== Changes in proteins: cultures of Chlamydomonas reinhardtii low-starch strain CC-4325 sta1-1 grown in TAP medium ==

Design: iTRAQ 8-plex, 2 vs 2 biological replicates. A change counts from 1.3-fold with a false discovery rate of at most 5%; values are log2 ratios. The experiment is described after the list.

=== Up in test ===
Cell wall protein pherophorin-C24 (PHC24) [A8J1N4]: +1.6, 2/2 agree; Stress-related chlorophyll a/b binding protein 2 (LHCSR3) [P93663]: +1.1, 2/2 agree; U2 snRNP auxiliary factor, large subunit (CHLREDRAFT_148023) [A8IYF7]: +1.0, 2/2 agree; Cell wall protein pherophorin-C14 (PHC14) [A8HZY2]: +1.0, 2/2 agree; Glycerol-3-phosphate dehydrogenase (CHLREDRAFT_146945) [A0A0B5KTL4]: +1.0, 2/2 agree; Putative uncharacterized protein (CHLREDRAFT_192823) [A8J816]: +1.0, 2/2 agree; Predicted protein (CHLREDRAFT_187997) [A8HTE5]: +0.9, 2/2 agree; Predicted protein (CHLREDRAFT_182946) [A8IGV4]: +0.9, 2/2 agree; Predicted protein (CHLREDRAFT_166267) [A8I804]: +0.8, 2/2 agree; NAD-dependent epimerase/dehydratase (SNE5) [A8I893]: +0.8, 2/2 agree; Uncharacterized protein (CHLREDRAFT_134489) [A8I775]: +0.8, 2/2 agree; ABC transporter domain-containing protein (CHLREDRAFT_142024) [A8I2H7]: +0.8, 2/2 agree; Fasciclin-like protein (FAS3) [A8JDR9]: +0.7, 2/2 agree; Low-CO2-inducible protein (LCI23) [A8J225]: +0.7, 2/2 agree; Agg2 paralog (AGG4) [Q1ALD6]: +0.7, 2/2 agree; Uricase (UOX) [Q9FVE2]: +0.6, 2/2 agree; Fasciclin-like protein (FAS2) [A8JDR8]: +0.6, 2/2 agree; Predicted protein (CHLREDRAFT_190503) [A8IX35]: +0.6, 2/2 agree; Predicted protein (CHLREDRAFT_100208) [A8IJL5]: +0.6, 2/2 agree; Protein transport protein Sec61 subunit beta (SEC61B) [A8I6P9]: +0.6, 2/2 agree; 40S ribosomal protein S6 (RPS6) [A8J1G8]: +0.6, 2/2 agree; Predicted protein (CHLREDRAFT_194003) [A8JCP3]: +0.6, 2/2 agree; Small ribosomal subunit protein eS27 (RPS27) [P47903]: +0.6, 2/2 agree; Ribosomal protein L24 (RPL24) [A8J1A3]: +0.6, 2/2 agree.
Heat shock protein 22E (HSP22E) [A8HNU9]: +0.6, 2/2 agree; Predicted protein (CHLREDRAFT_184100) [A8IYN6]: +0.6, 2/2 agree; Envelope protein (LIP-36G1) [O24450]: +0.6, 2/2 agree; Small-subunit processome Utp12 domain-containing protein (Q6PLP8): +0.6, 2/2 agree; Peptide methionine sulfoxide reductase (MSRA3) [A8IZ70]: +0.6, 2/2 agree; 60S ribosomal protein L38 (RPL38) [Q8GUQ9]: +0.6, 2/2 agree; Uncharacterized protein (CHLREDRAFT_191310) [A8J135]: +0.6, 2/2 agree; Predicted protein (CHLREDRAFT_160735) [A8IA06]: +0.5, 2/2 agree; ZNF380 coiled-coil domain-containing protein (CHLREDRAFT_190882) [A8IYK8]: +0.5, 2/2 agree; EMP/nonaspanin domain family protein (CHLREDRAFT_195666) [A8JDP0]: +0.5, 2/2 agree; Cell wall protein pherophorin-C21 (PHC21) [A8I9N4]: +0.5, 2/2 agree; Predicted protein (CHLREDRAFT_175612) [A8J400]: +0.5, 2/2 agree; Predicted protein (CHLREDRAFT_148979) [A8J0G1]: +0.5, 2/2 agree; BAR domain-containing protein (CHLREDRAFT_191001) [A8IZS7]: +0.5, 2/2 agree; UDP-glucose 6-dehydrogenase (UGD2) [A8J914]: +0.5, 2/2 agree; NAD-dependent epimerase/dehydratase (EZY22) [A2PZD2]: +0.5, 2/2 agree; Predicted protein (CHLREDRAFT_188156) [A8IDU2]: +0.5, 2/2 agree; Predicted protein (CHLREDRAFT_93561) [A8I2B3]: +0.5, 2/2 agree; Predicted protein (CHLREDRAFT_170056) [A8IMZ0]: +0.5, 2/2 agree; Serine decarboxylase (SDC1) [A8HMB6]: +0.5, 2/2 agree; Reticulon-like protein (CHLREDRAFT_151947) [A8JAH1]: +0.5, 2/2 agree; Predicted protein (CHLREDRAFT_188478) [A8IH33]: +0.5, 2/2 agree; Predicted protein (CHLREDRAFT_119356) [A8J4L1]: +0.5, 2/2 agree; Predicted protein (CHLREDRAFT_162449) [A8ITU2]: +0.5, 2/2 agree.
Dihydroxyacetone kinase (DAK1) [A8JB14]: +0.5, 2/2 agree; Pyrroline-5-carboxylate reductase (PCR1) [A8J7M2]: +0.5, 2/2 agree; Uncharacterized protein (CHLREDRAFT_187415) [A8I5S5]: +0.4, 2/2 agree; Predicted protein (CHLREDRAFT_141595) [A8I2J5]: +0.4, 2/2 agree; Tryptophanyl-trna synthetase (CHLREDRAFT_58645) [A8J888]: +0.4, 2/2 agree; Predicted protein (CHLREDRAFT_194485) [A8JEY8]: +0.4, 2/2 agree; Acetyl-CoA acyltransferase (ATO1) [A8J6J6]: +0.4, 2/2 agree; Predicted protein (CHLREDRAFT_123463) [A8JHP2]: +0.4, 2/2 agree; Aldehyde dehydrogenase (ALD1) [A8J5Z8]: +0.4, 2/2 agree; Predicted protein (CHLREDRAFT_116760) [A8HPJ7]: +0.4, 2/2 agree; Mitochondrial substrate carrier protein (MSCP1) [A8J2A5]: +0.4, 2/2 agree; Class II DNA photolyase (PHR2) [Q9XHE2]: +0.4, 2/2 agree; NADH:flavin oxidoreductase/NADH oxidase N-terminal domain-containing protein (CHLREDRAFT_132041) [A8JBW0]: +0.4, 2/2 agree; Glutamate 5-kinase (PROB1) [A8IRD5]: +0.4, 2/2 agree; 60S ribosomal protein L13 (RPL13) [A8IUV7]: +0.4, 2/2 agree; Uncharacterized protein (CHLREDRAFT_205607) [A8JAH7]: +0.4, 2/2 agree; SnoaL-like domain-containing protein (CHLREDRAFT_185032) [A8J728]: +0.4, 2/2 agree; Predicted protein (CHLREDRAFT_154039) [A8JGJ1]: +0.4, 2/2 agree; Predicted protein (CHLREDRAFT_194802) [A8JGR4]: +0.4, 2/2 agree; Uncharacterized protein (CHLREDRAFT_102428) [A8IVD4]: +0.4, 2/2 agree; Sarcaleumin-like protein (CHLREDRAFT_194978) [A8JGY8]: +0.4, 2/2 agree; Glycerol-3-phosphate acyltransferase (CHLREDRAFT_126704) [H9CTH0]: +0.4, 2/2 agree; Predicted protein (CHLREDRAFT_191556) [A8J3N6]: +0.4, 2/2 agree; 26S proteasome regulatory subunit (RPN9) [A8IW48]: +0.4, 2/2 agree.
Ribosomal protein S15 (RPS15) [A8J493]: +0.4, 2/2 agree; R1 protein, alpha-glucan water dikinase (GWD1) [A8I6T5]: +0.4, 2/2 agree; Predicted protein (CHLREDRAFT_144677) [A8IKX4]: +0.4, 2/2 agree; AAA-ATPase of VPS4/SKD1 family (VPS4) [A8IAJ1]: +0.4, 2/2 agree; Ribosomal protein L27a (RPL27a) [A8I2T0]: +0.4, 2/2 agree.

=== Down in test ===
Pherophorin-C5 protein (Q3HTK2): -1.2, 2/2 agree; Plastocyanin, chloroplastic (PETE) [P18068]: -1.0, 2/2 agree; Flagellar associated protein (FAP35) [A8J8I8]: -0.9, 2/2 agree; Peroxiredoxin, type II (PRX5) [A8HPG8]: -0.8, 2/2 agree; Acetyl CoA synthetase (ACS2) [A8JCQ8]: -0.8, 2/2 agree; High light-induced nuclease (HLA8) [A8HN65]: -0.8, 2/2 agree; Acyl carrier protein (ACP2) [Q6UKY5]: -0.7, 2/2 agree; Uroporphyrinogen decarboxylase (UROD1) [A8JC21]: -0.7, 2/2 agree; Glycerol-3-phosphate acyltransferase (PLSB1) [A8J0R2]: -0.7, 2/2 agree; Rubredoxin (RBD2) [A8J276]: -0.7, 2/2 agree; Thylakoid lumen protein (CHLREDRAFT_205649) [A8IXV0]: -0.7, 2/2 agree; Uncharacterized protein (CHLREDRAFT_186592) [A8I8R3]: -0.7, 2/2 agree; Thioredoxin x (TRXx) [Q84XR9]: -0.6, 2/2 agree; Flagella membrane glycoprotein 1B (Q84X68): -0.6, 2/2 agree; Ferredoxin thioredoxin reductase, catalytic chain (CHLREDRAFT_190440) [A8IWK2]: -0.6, 2/2 agree; 40S ribosomal protein S12 (RPS12) [A8J9T0]: -0.6, 2/2 agree; Heme oxygenase (HMOX1) [A8ICF4]: -0.6, 2/2 agree; Glutaredoxin, CPYC type (GRX1) [A8JHA9]: -0.6, 2/2 agree; Predicted protein (CHLREDRAFT_186367) [A8ICW5]: -0.6, 2/2 agree; Predicted protein (CHLREDRAFT_190852) [A8IYG2]: -0.6, 2/2 agree; Plastid ribosomal protein S16 (PRPS16) [A8JDN8]: -0.6, 2/2 agree; Light-harvesting chlorophyll-a/b protein of photosystem I (LhcI-5) [Q75VY6]: -0.6, 2/2 agree.
Porphobilinogen deaminase (PBGD1) [A8JFB1]: -0.5, 2/2 agree; Acyl-coa-binding protein (CHLREDRAFT_133008) [A8JGS4]: -0.5, 2/2 agree; Plastid ribosomal protein S20 (PRPS20) [A8JDN4]: -0.5, 2/2 agree; Uncharacterized protein (CGL78) [A8ILP2]: -0.5, 2/2 agree; Programmed cell death protein 5 (CHLREDRAFT_185980) [A8JGY0]: -0.5, 2/2 agree; Uroporphyrinogen decarboxylase (UROD3) [A8I9S9]: -0.5, 2/2 agree; Plastid ribosomal protein S13 (PRPS13) [A8JDP6]: -0.5, 2/2 agree; Superoxide dismutase (FSD1) [A8IGH1]: -0.5, 2/2 agree; Light-harvesting complex I protein (Lhca) [Q84Y02]: -0.5, 2/2 agree; Plastid ribosomal protein L7/L12 (PRPL7/L12) [A8HTY0]: -0.5, 2/2 agree; GrpE protein homolog (CGE1) [Q945T2]: -0.5, 2/2 agree; Predicted protein (CHLREDRAFT_191447) [A8J0H9]: -0.5, 2/2 agree; Predicted protein (CHLREDRAFT_171120) [A8ITF5]: -0.5, 2/2 agree; ADP-ribosylation factor-like protein 3 (ARL3) [A8ISN6]: -0.5, 2/2 agree; Glutaredoxin, CGFS type (GRX3) [A8JH05]: -0.5, 2/2 agree; Autolysin (MMP1) [P31178]: -0.5, 2/2 agree; Flagellar associated protein (FAP12) [A8J194]: -0.5, 2/2 agree; Uncharacterized protein (CHLREDRAFT_187951) [A8HSU1]: -0.5, 2/2 agree; Glycine decarboxylase complex subunit H (gdcH) [A8HYD5]: -0.5, 2/2 agree; Photosystem I iron-sulfur center (psaC) [Q00914]: -0.4, 2/2 agree; Cytochrome b6-f complex iron-sulfur subunit, chloroplastic (petC) [P49728]: -0.4, 2/2 agree; NADH:ubiquinone oxidoreductase 10 kDa subunit (NUOS5) [Q6TH88]: -0.4, 2/2 agree.
Adenylate kinase 3 (ADK3) [A8JDN2]: -0.4, 2/2 agree; NADH:ubiquinone oxidoreductase B14 subunit (NUOB14) [Q6UKY9]: -0.4, 2/2 agree; Glutaredoxin, CGFS type (GRX6) [A8HN52]: -0.4, 2/2 agree; Predicted protein (CHLREDRAFT_166479) [A8I9D3]: -0.4, 2/2 agree; Peptidyl-prolyl cis-trans isomerase (FKB16-3) [A8IW09]: -0.4, 2/2 agree; GrpE protein homolog (MGE1) [A8JES1]: -0.4, 2/2 agree; Adenylate kinase 4 (ADK4) [A8JGY3]: -0.4, 2/2 agree; Hydroxymethylpyrimidine phosphate synthase (A8J841): -0.4, 2/2 agree; Mitochondrial inner membrane translocase (TIM9) [A8HQS2]: -0.4, 2/2 agree; Predicted protein (CHLREDRAFT_182692) [A8HSE5]: -0.4, 2/2 agree; Eukaryotic translation initiation factor 5A (EIF5A) [A8I297]: -0.4, 2/2 agree; Photosystem I reaction center subunit psaK, chloroplastic (PSAK) [P14225]: -0.4, 2/2 agree; Predicted protein (CGL20) [A8JCL4]: -0.4, 2/2 agree; Predicted protein (CHLREDRAFT_93758) [A8I751]: -0.4, 2/2 agree; Oxygen-evolving enhancer protein 1, chloroplastic (PSBO) [P12853]: -0.4, 2/2 agree; ATP synthase gamma chain, chloroplastic (ATPC) [P12113]: -0.4, 2/2 agree; Plastid ribosomal protein L15 (PRPL15) [A8JAL6]: -0.4, 2/2 agree; Plastid ribosomal protein S1 (S1) [Q70DX8]: -0.4, 2/2 agree; Cytochrome c oxidase subunit II (cox2a) [Q9AU05]: -0.4, 2/2 agree; Nucleoside diphosphate kinase (CHLREDRAFT_180172) [A8JH12]: -0.4, 2/2 agree; Acetyl-coa carboxylase beta-carboxyltransferase subunit of plastidic multimeric ACCase (CHLREDRAFT_133238) [A8JHU1]: -0.4, 2/2 agree; Plastid ribosomal protein L3 (PRPL3) [A8JE35]: -0.4, 2/2 agree.
Aminomethyltransferase (GCST) [A8IWJ3]: -0.4, 2/2 agree; Plastid ribosomal protein L10 (PRPL10) [A8HVP7]: -0.4, 2/2 agree; Ribulose bisphosphate carboxylase small subunit, chloroplastic 1 (RBCS1) [P00873]: -0.4, 2/2 agree; Uncharacterized protein (CHLREDRAFT_183515) [A8HP72]: -0.4, 2/2 agree; Mitochondrial ribosomal protein L29 (MRPL29) [A8HXM1]: -0.4, 2/2 agree; Soluble inorganic pyrophosphatase 1, chloroplastic (ppa1) [Q93Y52]: -0.4, 2/2 agree; Predicted protein (CHLREDRAFT_99772) [A8IH75]: -0.4, 2/2 agree; Adenylosuccinate synthetase, chloroplastic (PURA) [A8IW34]: -0.4, 2/2 agree; DUF1499 domain-containing protein (CPLD48) [A8JC47]: -0.4, 2/2 agree; Chloroplast elongation factor G (EFG1) [A8IA39]: -0.4, 2/2 agree; Thioredoxin M-type, chloroplastic (TRXM) [P23400]: -0.4, 2/2 agree; Predicted protein (CHLREDRAFT_170884) [A8ISL2]: -0.4, 2/2 agree; Flagellar associated protein (FAP187) [A8HQM4]: -0.4, 2/2 agree.

What differed: 0.2 M NaCl for 18 h vs time-matched control without added NaCl. Cultures of the starch-deficient Chlamydomonas reinhardtii strain CC-4325 (sta1-1) were resuspended in acetate-containing TAP medium with or without an extra 0.2 M NaCl. Both were sampled 18 h later, when the unsalted culture was in mid-log growth. At this concentration salt slows growth and photosynthesis in this species without killing it.

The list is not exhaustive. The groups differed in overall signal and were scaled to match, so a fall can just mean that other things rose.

Glycerol-3-phosphate dehydrogenase, the photoprotective LHCSR3, the small heat shock protein HSP22E and the cell-wall pherophorins C24 and C14 rise under salt. Plastocyanin, thioredoxin x, glutaredoxins, acyl carrier protein and the plastid glycerol-3-phosphate acyltransferase PLSB1 fall. Salt-stressed cultures grow more slowly, so part of the difference may reflect growth stage or cell density rather than salt alone.